# Aldehyde dehydrogenase [NAD(P)+] 2 (ALD3) in Saccharomyces cerevisiae

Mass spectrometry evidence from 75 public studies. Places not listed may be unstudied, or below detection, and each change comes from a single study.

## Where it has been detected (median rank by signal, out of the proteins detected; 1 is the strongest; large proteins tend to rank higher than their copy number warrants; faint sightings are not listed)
- colonies [rank 170 of 2500 (1 study)]
- yeast bread (Triticum aestivum with Saccharomyces cerevisiae) [rank 470 of 1400 (1 study)]
- cultured cells [rank 890 of 3200 (61 studies, middle half 470 to 1300)]

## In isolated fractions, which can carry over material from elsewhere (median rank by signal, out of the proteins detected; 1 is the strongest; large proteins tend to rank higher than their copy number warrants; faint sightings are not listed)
- cultured cells, vacuoles [rank 280 of 1200 (2 studies, 240 to 320)]
- cultured cells, insoluble fraction [rank 940 of 3300 (1 study)]

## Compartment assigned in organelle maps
- cytosol [yeast cells]

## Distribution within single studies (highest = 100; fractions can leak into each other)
- fractions of cultured cells: whole 100, carbonate-washed membranes 16, crude membranes 14, ER membranes, Rtn1 immunoisolation 9

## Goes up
- wild-type Saccharomyces cerevisiae cells grown in SCD medium; tunicamycin (4 h) vs untreated: 7.8× (n=4)
- wild-type Saccharomyces cerevisiae cells grown in SCD medium; rpn4 deletion vs wild type, both untreated: 2.6× (n=4)
- wild-type Saccharomyces cerevisiae cells grown in SCD medium; tunicamycin (4 h) vs untreated, in rpn4 deletion cells: 4.2× (n=4)
- Saccharomyces cerevisiae cultures (total lysate); 37 °C for 30 min vs 25 °C: 6.8× (n=3)
- Saccharomyces cerevisiae cultures (total lysate); 42 °C for 30 min vs 25 °C: 7.1× (n=3)
- soluble fraction of Saccharomyces cerevisiae cultures; 37 °C for 30 min vs 25 °C: 7.5× (n=6)
- soluble fraction of Saccharomyces cerevisiae cultures; 42 °C for 30 min vs 25 °C: 4.2× (n=6); this study has 3 more such comparisons
- BY4741 yeast cells; NatA knockout vs wild type, both grown on glycerol: 1.6× (n=3)
- Saccharomyces cerevisiae cells in culture, treated with bortezomib; heat stress 37 °C for 30 min vs 25 °C, both with bortezomib: 12× (n=3)
- Saccharomyces cerevisiae cells in culture, treated with bortezomib; heat stress 42 °C for 30 min vs 25 °C, both with bortezomib: 4.5× (n=3)
- whole-cell extracts of Saccharomyces cerevisiae cells sorted by replicative age; replicatively aged vs young cells, both under caloric restriction: 3.9× (n=3)
- Saccharomyces cerevisiae cells grown in synthetic complete glucose medium; ups1Δ vs wild type: 3.6× (n=4)
- Saccharomyces cerevisiae cells; 42 °C for 60 min vs 25 °C, wild type: 110× (n=3)
- Saccharomyces cerevisiae cells; 37 °C for 60 min vs 25 °C, wild type: 180× (n=2)
- Saccharomyces cerevisiae anchor-away strain cells; 42 °C for 30 min vs 25 °C, control strain: 110× (n=3)
- Saccharomyces cerevisiae BY4741 yeast cells; spe1 deletion vs wild type, both under 6 h nitrogen starvation: 3.5× (n=4)
- Saccharomyces cerevisiae BY4741 yeast cells; GC7 vs no GC7, both in spe1 deletion under 6 h nitrogen starvation: 2.3× (n=4)
- formaldehyde cross-linked total lysate (low-speed clarified) of Saccharomyces cerevisiae cells expressing Myc-tagged Tpk3; heat stress (39 C) vs unstressed: 130× (n=3)
- high-speed sedimentation fractions of cross-linked lysate of Saccharomyces cerevisiae cells expressing Myc-tagged Tpk3; heat stress (39 C) vs unstressed, supernatant fraction: 82× (n=3)
- Saccharomyces cerevisiae BY4741 cells; 2 h glycerol at 37°C vs glucose, wild type: 11× (n=4)
- Saccharomyces cerevisiae cells; ethanol vs glucose as carbon source, wild type: 11× (n=4)
- haploid Saccharomyces cerevisiae cells grown in SCD medium; prior heat shock vs no heat shock, 1 h glucose starvation: 15× (n=4)
- haploid Saccharomyces cerevisiae cells grown in SCD medium; prior heat shock vs no heat shock, 20 h glucose starvation: 11× (n=4)
- haploid Saccharomyces cerevisiae cells grown in SCD medium; prior heat shock vs no heat shock, 1 h glucose starvation with antimycin A: 18× (n=4)
- haploid Saccharomyces cerevisiae cells grown in SCD medium; prior heat shock vs no heat shock, 20 h glucose starvation with antimycin A: 15× (n=4)

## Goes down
- Saccharomyces cerevisiae P1 strain colonies grown 4 days on GMA medium; whi2 deletion vs wild type: 1.8× (n=3)
- Saccharomyces cerevisiae P1 strain colonies grown 4 days on GMA medium; psr1 psr2 double deletion vs wild type: 2.4× (n=3)
- Saccharomyces cerevisiae bioethanol strain Ethanol Red grown in anaerobic glucose-limited chemostats; 12 °C vs 30 °C: 9.1× (n=3)
- Saccharomyces cerevisiae cells; Hsf1 depletion with Msn2/Msn4 deletion vs wild type, at 37 °C for 60 min: 63× (n=3)
- Saccharomyces cerevisiae cells; Hsf1 depletion with Msn2/Msn4 deletion vs wild type, at 42 °C for 60 min: 110× (n=3)
- Saccharomyces cerevisiae anchor-away strain cells; Hsf1 depletion with Msn2/Msn4 deletion vs control strain, at 37 °C for 30 min: 650× (n=3)
- Saccharomyces cerevisiae anchor-away strain cells; Hsf1 depletion with Msn2/Msn4 deletion vs control strain, at 42 °C for 30 min: 890× (n=3)
- Saccharomyces cerevisiae cells grown on synthetic minimal glucose medium for 24 h; PMR1 deletion vs wild type: 1.4× (n=3)
- Saccharomyces cerevisiae whole-cell lysates from liquid culture; Cdc48 C115S mutant vs wild type, at 24 h of growth: 2.6× (n=4)
- Saccharomyces cerevisiae W303-derived yeast cells; pho81 deletion vs wild type, both under phosphate starvation: 3× (n=3)
- Saccharomyces cerevisiae W303-derived yeast cells; atg13 pho81 double deletion vs wild type, both under phosphate starvation: 2.4× (n=3)
- Saccharomyces cerevisiae W303-derived yeast cells; atg13 deletion vs wild type, both under nitrogen starvation: 2× (n=3)
- Saccharomyces cerevisiae W303-derived yeast cells; atg13 pho81 double deletion vs wild type, both under nitrogen starvation: 2× (n=3)
- whole-cell lysates of W303 yeast expressing V5-Pdr3; Su9 presequence-Mge1 vs native Mge1, both under PSD1 overexpression stress: 2.7× (n=3)
- whole cells of Saccharomyces cerevisiae strain BY4741; oleate vs glucose as carbon source: 3.7× (n=4)
- haploid Saccharomyces cerevisiae cells grown in SCD medium; glucose starvation in SC medium for 1 h vs exponential growth in glucose medium: 1.8× (n=4)
- haploid Saccharomyces cerevisiae cells grown in SCD medium; glucose starvation in SC medium for 20 h vs exponential growth in glucose medium: 1.7× (n=4)

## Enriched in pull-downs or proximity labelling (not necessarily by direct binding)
- anti-HA pull-downs from Saccharomyces cerevisiae cell lysates; HA-PUB1 mutant N pull-down vs background control pull-down: 2.3× (n=5)
- cobalt-affinity pull-downs from UV-irradiated Saccharomyces cerevisiae W303 cells; His-Hsp90-Bpa pull-down vs untagged strain pull-down: quantified only in Hsp90-Bpa (n=3)

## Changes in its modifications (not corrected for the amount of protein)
- S359 phosphorylation (P54114): Saccharomyces cerevisiae cells grown in SD medium; PKA inhibitor vs untreated, under heat shock: 5.1× higher (n=3)
- S359 phosphorylation (P54114): Saccharomyces cerevisiae cells grown in SD medium; 8 days of starvation vs exponential growth, both untreated: quantified only in day 8 untreated (n=3)